== Prevotella bryantii B14 proteome after 72 h growth with or without 20 µM monensin ==

Prevotella bryantii B14, an anaerobic Gram-negative rumen bacterium, was cultured for 72 h with 20 µM monensin or without it, and whole-cell proteomes were compared. Monensin is a cation ionophore used in cattle feed. By moving Na+, K+ and H+ across the membrane, it forces bacteria to spend energy restoring ion gradients.

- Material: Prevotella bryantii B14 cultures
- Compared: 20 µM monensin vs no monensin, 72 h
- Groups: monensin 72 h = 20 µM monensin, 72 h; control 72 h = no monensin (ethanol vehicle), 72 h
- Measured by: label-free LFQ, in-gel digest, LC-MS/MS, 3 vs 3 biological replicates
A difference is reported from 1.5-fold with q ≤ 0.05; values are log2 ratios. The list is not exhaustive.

Of 780 proteins compared, 151 were higher and 104 lower in “monensin 72 h” than in “control 72 h”.

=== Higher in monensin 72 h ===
gene,description,log2_fold_change,q
PBR_1411,NadR/Ttd14 AAA domain-containing protein,+6.0,0.0005
lon,Lon protease,+5.0,0.0005
ribBA,Riboflavin biosynthesis protein RibBA,+4.5,0.004
rimO,Ribosomal protein uS12 methylthiotransferase RimO,+4.4,0.003
dcp,Peptidyl-dipeptidase Dcp,+4.0,0.01
nadB,L-aspartate oxidase,+3.9,0.004
rnr,Ribonuclease R,+3.5,0.01
PBR_0671,"Transcriptional regulator, LuxR family domain protein",+3.5,0.003
PBR_0906,Xyl3B,+3.5,0.02
dnaQ,Exonuclease,+3.4,0.004
engA,GTPase Der,+3.4,0.01
PBR_1023,Uncharacterized protein,+3.3,0.01
recQ,DNA helicase RecQ,+3.3,0.004
bioF,8-amino-7-oxononanoate synthase,+3.0,0.003
obg,GTPase Obg,+3.0,0.01
spoT,"Guanosine-3,5-bis(Diphosphate) 3-pyrophosphohydrolase",+3.0,0.05
asnA,Aspartate--ammonia ligase,+3.0,0.02
PBR_1488,Uncharacterized protein,+2.9,0.03
dapL,LL-diaminopimelate aminotransferase,+2.8,0.006
PBR_0338,"Putative glycosyl hydrolase, family 13",+2.8,0.005
PBR_1550,Histidine kinase,+2.8,0.003
PBR_2491,chorismate mutase,+2.6,0.004
sacC,"Fructan beta-(2,6)-fructosidase",+2.6,0.003
PBR_2579,Aspartate aminotransferase,+2.6,0.008
mrp,Iron-sulfur cluster carrier protein,+2.5,0.02
PBR_1703,Flavodoxin-like fold domain-containing protein,+2.5,0.006
ychF,Ribosome-binding ATPase YchF,+2.5,0.003
glmS,Glutamine--fructose-6-phosphate aminotransferase [isomerizing],+2.5,0.005
PBR_1818,Putative oxaloacetate decarboxylase,+2.4,0.003
cinA,Competence/damage-inducible protein CinA domain protein,+2.4,0.003
nadC,Probable nicotinate-nucleotide pyrophosphorylase [carboxylating],+2.4,0.003
idsA,Polyprenyl synthetase,+2.3,0.01
glyA,Serine hydroxymethyltransferase,+2.3,0.003
kpsF,"Carbohydrate isomerase, KpsF/GutQ family",+2.3,0.02
PBR_1318,Altronate hydrolase (Altronic acid hydratase),+2.3,0.003
PBR_0552,Trp-G type glutamine amidotransferase/dipeptidase,+2.2,0.02
PBR_2541,"Ribonuclease, Rne/Rng family",+2.2,0.03
ftsA,Cell division protein FtsA,+2.2,0.02
PBR_1807,NusB family protein,+2.2,0.003
apt,Adenine phosphoribosyltransferase,+2.1,0.02
dxr,1-deoxy-D-xylulose 5-phosphate reductoisomerase,+2.1,0.006
era,GTPase Era,+2.1,0.04
typA_1,50S ribosomal subunit assembly factor BipA,+2.0,0.005
kduI,4-deoxy-L-threo-5-hexosulose-uronate ketol-isomerase,+2.0,0.03
PBR_1855,Uncharacterized protein,+2.0,0.004
PBR_1993,Uncharacterized protein,+2.0,0.02
PBR_1291,Pyridoxamine 5'-phosphate oxidase family protein,+2.0,0.02
trmB,tRNA (guanine-N(7)-)-methyltransferase,+2.0,0.02
murI,Glutamate racemase,+2.0,0.02
fmt,Methionyl-tRNA formyltransferase,+2.0,0.003
dbpA,ATP-dependent RNA helicase,+1.9,0.004
secA,Protein translocase subunit SecA,+1.9,0.003
PBR_0178,GAF domain protein,+1.9,0.009
murE,"UDP-N-acetylmuramoyl-L-alanyl-D-glutamate--2,6-diaminopimelate ligase",+1.9,0.03
glyS,Glycine--tRNA ligase,+1.9,0.005
metG,Methionine--tRNA ligase,+1.9,0.004
map,Methionine aminopeptidase,+1.9,0.01
PBR_0086,GH3 auxin-responsive promoter superfamily,+1.9,0.03
thiL,Thiamine-monophosphate kinase,+1.9,0.009
PBR_0082,DUF4254 domain-containing protein,+1.9,0.01
PBR_1937,starch synthase,+1.8,0.05
alaS,Alanine--tRNA ligase,+1.8,0.004
A0A1H8YR68,,+1.8,0.006
topA,DNA topoisomerase 1,+1.8,0.02
dnaN,Beta sliding clamp,+1.8,0.01
recA,Protein RecA,+1.8,0.02
PBR_1313,Putative capsular synthesis regulator component B,+1.8,0.02
PBR_1702,"Transcriptional regulator, MerR family",+1.7,0.009
PBR_1663,Alanine racemase,+1.7,0.006
PBR_1984,Phosphoglucomutase/phosphomannomutase family protein,+1.7,0.01
rluB,"Pseudouridine synthase B, ribosomal large subunit",+1.7,0.03
ppdK,"Pyruvate, phosphate dikinase",+1.7,0.02
proS,Proline--tRNA ligase,+1.7,0.005
PBR_2092,"ATP-dependent RNA helicase, DEAD/DEAH box family",+1.7,0.05
PBR_1274,Putative histidinol-phosphate aminotransferase,+1.7,0.02
PBR_2610,Fibronectin type III domain protein,+1.7,0.03
ribE,Riboflavin synthase,+1.7,0.02
tig,Trigger factor,+1.6,0.004
spo0J,SpoOJ protein,+1.6,0.03
PBR_1649,Vitamin B12-dependent ribonucleotide reductase,+1.6,0.01
xth,Exodeoxyribonuclease III,+1.6,0.04
A0A1H9FHL3,,+1.6,0.03
pgm,Phosphomannomutase,+1.6,0.02
cmk,Cytidylate kinase,+1.6,0.03
rnfC,Ion-translocating oxidoreductase complex subunit C,+1.6,0.02
PBR_1275,Glucose-1-phosphate cytidylyltransferase,+1.6,0.02
ftsY,Signal recognition particle receptor FtsY,+1.6,0.03
mtrC,"Multidrug resistance protein, AcrA/AcrE family",+1.6,0.009
PBR_2850,Putative RNA methylase,+1.6,0.02
pnp,Polyribonucleotide nucleotidyltransferase,+1.6,0.005
murC,UDP-N-acetylmuramate--L-alanine ligase,+1.5,0.01
PBR_1472,3-oxoacyl-[acyl-carrier-protein] reductase,+1.5,0.03
PBR_0593,Phosphotransferase enzyme family protein,+1.5,0.04
PBR_1060,Altronate oxidoreductase,+1.5,0.005
A0A1H9EGW1,,+1.5,0.02
mtnN,adenosylhomocysteine nucleosidase,+1.5,0.03
PBR_1725,Esterase,+1.5,0.02
PBR_0978,pyridoxal kinase,+1.5,0.04
leuB,3-isopropylmalate dehydrogenase,+1.5,0.04
PBR_2365,Acyltransferase domain protein,+1.4,0.03
udp,Uridine phosphorylase,+1.4,0.01
fhs,Formate--tetrahydrofolate ligase,+1.4,0.01
PBR_0511,Uncharacterized protein,+1.4,0.03
queC,7-cyano-7-deazaguanine synthase,+1.4,0.02
PBR_1048,Cytosol non-specific dipeptidase,+1.3,0.02
PBR_0038,Fructokinase,+1.3,0.02
PBR_0769,L-fucose isomerase-like protein,+1.3,0.02
thrS,Threonine--tRNA ligase,+1.3,0.009
rpoD,RNA polymerase sigma-70 factor,+1.3,0.03
thrC,Threonine synthase,+1.3,0.03
PBR_2325,Transcriptional regulator,+1.3,0.04
aroE,Shikimate dehydrogenase,+1.3,0.03
hprA,Glycerate dehydrogenase,+1.3,0.04
efp,Elongation factor P,+1.3,0.02
murD,UDP-N-acetylmuramoylalanine--D-glutamate ligase,+1.3,0.02
nqrF,Na(+)-translocating NADH-quinone reductase subunit F,+1.3,0.02
PBR_0965,HIT family protein,+1.2,0.02
rprY,DNA-binding response regulator RprY,+1.2,0.02
feoB,Ferrous iron transport protein B,+1.2,0.04
ilvC,Ketol-acid reductoisomerase,+1.2,0.04
purD,Phosphoribosylamine--glycine ligase,+1.2,0.02
PBR_2567,FAD-dependent protein C-terminal domain-containing protein,+1.2,0.04
PBR_0393,histidine kinase,+1.2,0.05
A0A1H9IU67,,+1.2,0.03
ftsZ,Cell division protein FtsZ,+1.2,0.05
carB,"Carbamoyl-phosphate synthase, large subunit",+1.2,0.02
PBR_2119,Putative potassium uptake protein TrkA,+1.1,0.04
gmk,Guanylate kinase,+1.1,0.04
A0A1H9KT98,,+1.1,0.05
argS,Arginine--tRNA ligase,+1.1,0.02
dapB,4-hydroxy-tetrahydrodipicolinate reductase,+1.1,0.05
vorB,"2-oxoglutarate oxidoreductase, alpha subunit",+1.1,0.04
purH_2,Phosphoribosylaminoimidazolecarboxamide formyltransferase/IMP cyclohydrolase,+1.1,0.03
fba,"Fructose-1,6-bisphosphate aldolase, class II",+1.1,0.02
fusA,Elongation factor G,+1.0,0.04
glcK,Glucokinase,+1.0,0.02
greA,Transcription elongation factor GreA,+1.0,0.04
PBR_2594,Small ribosomal subunit protein bS1,+0.9,0.04
hpt,Hypoxanthine phosphoribosyltransferase,+0.9,0.03
nadA,Quinolinate synthase,+0.8,0.05
PBR_2836,Uncharacterized protein,+0.8,0.04
purL,Phosphoribosylformylglycinamidine synthase,+0.8,0.05

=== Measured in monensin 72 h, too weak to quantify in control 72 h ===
gene_name,name,replicates_detected
clpC,"ATP-dependent Clp protease, ATP-binding subunit ClpC",3/3
prtC,Collagenase,3/3
PBR_2164,NADH-dependent butanol dehydrogenase A,3/3
prfB,Peptide chain release factor 2,3/3
PBR_0962,Cytidine/deoxycytidylate deaminase family protein,3/3
PBR_0144,Uncharacterized protein,3/3
mutL,DNA mismatch repair protein MutL,3/3
gltD,"Glutamate synthase, small subunit",3/3
coaBC,Coenzyme A biosynthesis bifunctional protein CoaBC,3/3

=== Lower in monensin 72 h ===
gene_name,name,log2_fold_change,q
PBR_2748,YqeY family protein,-3.5,0.006
PBR_1095,Putative lipoprotein,-3.5,0.005
PBR_2044,Putative DnaK suppressor protein,-3.3,0.004
PBR_2390,Putative membrane protein,-3.3,0.003
pdxS,Pyridoxal 5'-phosphate synthase subunit PdxS,-3.2,0.003
rpsT,Small ribosomal subunit protein bS20,-3.1,0.009
rpsR,Small ribosomal subunit protein bS18,-3.0,0.01
frr,Ribosome-recycling factor,-2.9,0.01
PBR_1803,Outer membrane protein beta-barrel domain-containing protein,-2.6,0.009
PBR_0283,TonB-dependent receptor,-2.5,0.01
PBR_0448,Outer membrane protein beta-barrel domain-containing protein,-2.4,0.006
PBR_0479,Uncharacterized protein,-2.4,0.03
PBR_1732,Uncharacterized protein,-2.4,0.003
ompH_2,Cationic outer membrane protein OmpH,-2.3,0.01
PBR_2786,Outer membrane protein beta-barrel domain-containing protein,-2.3,0.01
PBR_0299,Putative outer membrane receptor,-2.3,0.006
PBR_0667,Uncharacterized protein,-2.3,0.003
PBR_0805,TonB-dependent receptor domain protein,-2.3,0.005
PBR_0354,Sialic acid-specific 9-O-acetylesterase,-2.2,0.02
PBR_2166,OmpA-related protein,-2.2,0.02
PBR_2165,Nucleic acid-binding domain protein,-2.2,0.01
PBR_0368,"B-1,4-endoglucanase",-2.2,0.005
PBR_0438,TonB-dependent siderophore receptor,-2.1,0.02
PBR_1563,TonB-dependent receptor,-2.1,0.02
rpmC,Large ribosomal subunit protein uL29,-2.1,0.01
PBR_0434,Uncharacterized protein,-2.1,0.02
pyrI,Aspartate carbamoyltransferase regulatory chain,-2.1,0.01
PBR_0464,Uncharacterized protein,-2.1,0.02
PBR_0862,Outer membrane protein beta-barrel domain-containing protein,-2.0,0.01
PBR_1205,Putative lipoprotein,-2.0,0.02
PBR_1093,Putative lipoprotein,-2.0,0.02
PBR_0211,Glutaredoxin-related protein,-1.9,0.02
PBR_2310,DUF2795 domain-containing protein,-1.9,0.02
PBR_2093,Glutamate dehydrogenase,-1.9,0.003
trxA,Thioredoxin,-1.9,0.01
argR,Arginine repressor,-1.9,0.03
PBR_0363,"TonB-dependent receptor, plug",-1.9,0.004
PBR_0365,Putative lipoprotein,-1.8,0.02
PBR_0669,Thiol oxidoreductase,-1.8,0.03
gldL,GldL family protein,-1.7,0.01
PBR_2548,Xylulokinase,-1.7,0.03
PBR_1745,"Lipolytic enzyme, G-D-S-L family",-1.7,0.02
PBR_0800,Outer membrane protein beta-barrel domain-containing protein,-1.7,0.02
folE,GTP cyclohydrolase 1,-1.7,0.02
PBR_0366,Putative polygalacturonase,-1.6,0.01
aspA,Aspartate ammonia-lyase,-1.5,0.02
PBR_1106,Putative phosphate-binding protein,-1.5,0.03
sigA,RNA polymerase sigma-43 factor,-1.5,0.02
PBR_0668,Putative lipoprotein,-1.5,0.04
PBR_1636,Alpha-glucosidase,-1.5,0.03
PBR_0911,"TonB-dependent receptor, plug",-1.5,0.02
PBR_1916,Putative tetratricopeptide repeat domain protein,-1.5,0.01
serS,Serine--tRNA ligase,-1.5,0.03
PBR_0332,Outer membrane protein,-1.5,0.03
PBR_1625,MotA/TolQ/ExbB proton channel family protein,-1.5,0.02
PBR_0153,Uncharacterized protein,-1.4,0.02
PBR_0691,Uncharacterized protein,-1.4,0.02
hemL,"Glutamate-1-semialdehyde 2,1-aminomutase",-1.4,0.04
atpF,ATP synthase subunit b,-1.4,0.04
PBR_1779,M18 family aminopeptidase,-1.4,0.04
PBR_1565,TonB-dependent receptor,-1.4,0.03
groS,Co-chaperonin GroES,-1.4,0.03
PBR_0330,Outer membrane protein,-1.4,0.03
PBR_1268,"3-deoxy-D-manno-octulosonate 8-phosphate phosphatase, YrbI family",-1.4,0.05
PBR_0147,Uncharacterized protein,-1.3,0.05
A0A1H9GZI8,,-1.3,0.04
PBR_2587,Uncharacterized protein,-1.3,0.04
PBR_1238,Putative lipoprotein,-1.3,0.05
PBR_0364,Putative lipoprotein,-1.3,0.01
PBR_1730,Uncharacterized protein,-1.2,0.05
PBR_1496,Putative lipoprotein,-1.2,0.04
PBR_0331,Outer membrane protein,-1.2,0.02
fabF,3-oxoacyl-[acyl-carrier-protein] synthase 2,-1.2,0.05
asnC,"Transcriptional regulator, AsnC Family",-1.2,0.03
PBR_2866,Putative tetratricopeptide repeat domain protein,-1.2,0.02
PBR_2302,Outer membrane protein transport protein (Ompp1/fadl/todx),-1.2,0.03
PBR_0329,Type IV secretion system putative lipoprotein virB7,-1.2,0.01
rpsU,Small ribosomal subunit protein bS21,-1.2,0.04
PBR_0352,"Exo-1,4-beta glucosidase",-1.2,0.02
PBR_0035,Dipeptidyl-peptidase,-1.2,0.05
rpsS,Small ribosomal subunit protein uS19,-1.2,0.04
araA,L-arabinose isomerase,-1.1,0.04
PBR_2217,OprO/OprP family protein,-1.1,0.02
purM,Phosphoribosylformylglycinamidine cyclo-ligase,-1.1,0.04
PBR_1323,Heat shock protein,-1.1,0.04
PBR_1814,Putative alkyl hydroperoxide reductase/ Thiol specific antioxidant/ Mal allergen,-1.1,0.05
PBR_1955,UPF0210 protein PBR_1955,-1.1,0.03
rpsN,Small ribosomal subunit protein uS14,-1.1,0.05
PBR_1315,Keto-hydroxyglutarate-aldolase/keto-deoxy-phosphogluconate aldolase,-1.1,0.03
PBR_1712,Uncharacterized protein,-1.1,0.02
rpmE,Large ribosomal subunit protein bL31B,-1.0,0.03
PBR_0437,Putative membrane protein,-1.0,0.03
yajC,Sec translocon accessory complex subunit YajC,-1.0,0.04
PBR_1963,Major outer membrane protein OmpA,-1.0,0.03
PBR_0730,Uncharacterized protein,-1.0,0.04
hemB,Delta-aminolevulinic acid dehydratase,-1.0,0.05
PBR_1734,"TonB-dependent receptor, plug",-1.0,0.03
PBR_2892,Gluconate 5-dehydrogenase (5-keto-D-gluconate 5-reductase),-0.9,0.03
PBR_0292,"Oxidoreductase, aldo/keto reductase family",-0.9,0.04
PBR_1366,Conserved domain protein,-0.8,0.05
PBR_0606,Outer membrane protein,-0.8,0.05
rplO,Large ribosomal subunit protein uL15,-0.8,0.03
PBR_2480,Protein QmcA,-0.8,0.04

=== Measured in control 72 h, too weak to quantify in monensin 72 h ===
gene,name,replicates_detected
PBR_1091,Uncharacterized protein,3/3

Lon protease, RibBA, NadB and RecQ are among the strongest increases, and the glycoside hydrolases PBR_0338 and fructan beta-fructosidase SacC are also higher. Outer membrane beta-barrel proteins, TonB-dependent receptors, OmpH and several small ribosomal proteins including bS20 and bS18 are lower. After three days both cultures are well past exponential growth, so differences in culture history add to the drug effect.